eIF3h Eukaryotic translation initiation factor 3 subunit H, Drosophila melanogaster

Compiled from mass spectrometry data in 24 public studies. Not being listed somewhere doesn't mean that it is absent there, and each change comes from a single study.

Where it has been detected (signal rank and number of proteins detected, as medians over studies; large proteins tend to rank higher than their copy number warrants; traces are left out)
* S2R+ cells — no. 490 of 4200 (1 study)
* S2 cells — no. 340 of 1400 (1 study)
* larva — no. 710 of 5100 (2 studies, 620 to 790)
* embryo — no. 400 of 1600 (1 study)
* S2 cells (Drosophila melanogaster with Cricket paralysis virus) — no. 380 of 1400 (1 study)
* prepupa — no. 870 of 6900 (1 study)
* trachea — no. 290 of 700 (1 study)
* testis — no. 870 of 5700 (1 study)
* male accessory gland — no. 480 of 1500 (1 study)
* preblastoderm embryo extract — no. 620 of 2500 (1 study)
* midgut — no. 680 of 1900 (2 studies, 510 to 860)
* whole body — no. 900 of 3100 (3 studies, 520 to 1300)
* flight muscle — no. 860 of 2200 (1 study)
* head — no. 1300 of 5300 (3 studies, 900 to 1500)

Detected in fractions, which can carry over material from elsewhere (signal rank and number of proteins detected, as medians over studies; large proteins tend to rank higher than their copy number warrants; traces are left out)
* L2-4 cells, final pellet — no. 190 of 3300 (1 study)
* L2-4 cells, chromatin — no. 260 of 3400 (1 study)
* embryo, nucleus — no. 280 of 3600 (1 study)
* L2-4 cells, cytoplasm — no. 290 of 3300 (1 study)
* L2-4 cells, membranes — no. 360 of 3900 (1 study)
* L2-4 cells, soluble nuclear extract — no. 410 of 3800 (1 study)
* S2 cells, lipid droplets — no. 460 of 4100 (1 study)
* ovarian somatic cells, chromatin — no. 200 of 690 (1 study)

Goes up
* dissected guts of adult female Drosophila melanogaster; P. entomophila infection (16 h) vs uninfected: 1.7× (n=5)

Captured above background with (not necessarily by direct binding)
* co-immunoprecipitates from Drosophila melanogaster tissue; Sickie co-immunoprecipitation vs mCherry control: quantified only in Sickie pull-down (n=3)
* peptides released from oligo-dT pull-downs of Drosophila S2 cells; formaldehyde crosslinked vs non-crosslinked: quantified only in FA (n=3)